Homo sapiens SBSN (Suprabasin)

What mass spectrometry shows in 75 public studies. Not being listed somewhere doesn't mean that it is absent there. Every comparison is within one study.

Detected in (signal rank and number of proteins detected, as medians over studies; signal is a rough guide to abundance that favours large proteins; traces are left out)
skin epidermis [rank 7 of 240 (1 study)]
stratum corneum [rank 22 of 1800 (2 studies, 4 to 41)]
inner foreskin [rank 22 of 580 (1 study)]
outer foreskin [rank 23 of 600 (1 study)]
sweat [rank 29 of 920 (2 studies, 27 to 31)]
buccal epithelial cells [rank 21 of 440 (1 study)]
vagina (microbial community with Homo sapiens) [rank 49 of 520 (1 study)]
fingerprint skin [rank 17 of 57 (1 study)]
skin [rank 100 of 1800 (16 studies, middle half 74 to 200)]
head and neck squamous cell carcinoma tumor [rank 270 of 9200 (1 study)]
epidermis of skin equivalent [rank 240 of 3700 (1 study)]
gingiva [rank 150 of 1400 (1 study)]
skin organoid epidermis [rank 360 of 7100 (1 study)]
ocular surface [rank 180 of 1600 (1 study)]
epidermis [rank 230 of 1900 (5 studies, 18 to 1100)]
saliva [rank 140 of 660 (10 studies, middle half 120 to 170)]
organotypic epidermis [rank 460 of 6700 (1 study)]
esophageal epithelium [rank 380 of 2500 (1 study)]
cervix [rank 170 of 460 (1 study)]
esophagus [rank 440 of 2800 (6 studies, 68 to 2600)]
gingival crevicular fluid (Homo sapiens with microbial community) [rank 440 of 2500 (1 study)]
anus [rank 460 of 2600 (1 study)]
sputum [rank 400 of 1800 (3 studies, 270 to 770)]
exhaled breath condensate (Homo sapiens with Mycobacterium tuberculosis) [rank 150 of 240 (1 study)]
dental plaque (microbial community with Homo sapiens) [rank 500 of 2500 (1 study)]
tumor interstitial fluid [rank 530 of 2200 (1 study)]
dermal interstitial fluid [rank 400 of 1300 (1 study)]
melanoma [rank 900 of 6100 (2 studies, 500 to 1300)]
saliva (microbial community with Homo sapiens) [rank 410 of 1200 (2 studies, 320 to 510)]
melanoma tumor [rank 620 of 2700 (1 study)]
dermis [rank 750 of 1800 (2 studies, 230 to 1300)]
tonsil [rank 1900 of 5000 (1 study)]
N/TERT-1 keratinocytes [rank 2600 of 6900 (1 study)]
dermal fibroblasts [rank 3200 of 5900 (1 study)]
oral squamous cell carcinoma [rank 2900 of 4600 (1 study)]

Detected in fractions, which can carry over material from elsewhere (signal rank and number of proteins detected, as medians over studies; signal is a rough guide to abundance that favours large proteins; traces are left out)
skin, amyloid fibril extract [rank 33 of 1900 (1 study)]
skin, soluble ECM extract [rank 51 of 700 (1 study)]
skin, cellular extract [rank 84 of 1500 (1 study)]
wound fluid, peptide fraction (<30 kDa filtrate) [rank 100 of 840 (1 study)]
salivary pellicle, pellicle [rank 79 of 450 (1 study)]
salivary pellicle, 3-min pellicle [rank 84 of 350 (1 study)]
N/TERT keratinocytes, cell surface [rank 610 of 2800 (1 study)]

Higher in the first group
pan-cytokeratin-positive keratinocytes laser-microdissected from FFPE skin biopsies of people; toxic epidermal necrolysis vs healthy skin: 2.6x (n=5)
saliva of adults with stage III grade C periodontitis; 6 months after non-surgical periodontal treatment vs before treatment: 1.9x (n=10)
skin biopsies of human volunteers and psoriasis patients; psoriatic lesional skin vs healthy skin: 1.9x (n=5)
skin tape strips from adults with moderate-to-severe atopic dermatitis, abrocitinib arm; abrocitinib 4 weeks vs before treatment, lesional skin: 2.3x (n=11)

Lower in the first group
esophageal biopsies from people; active eosinophilic esophagitis vs controls without active disease: 3.8x (n=15)
esophageal biopsies from humans; Barrett's esophagus vs normal esophagus: 31x (n=5)
full-thickness skin biopsies from leg wounds of healthy older adults; 2 days after wounding vs 1 day after wounding: 1.6x (n=14)
full-thickness skin biopsies from leg wounds of healthy older adults; 7 days after wounding vs 1 day after wounding: 1.7x (n=14)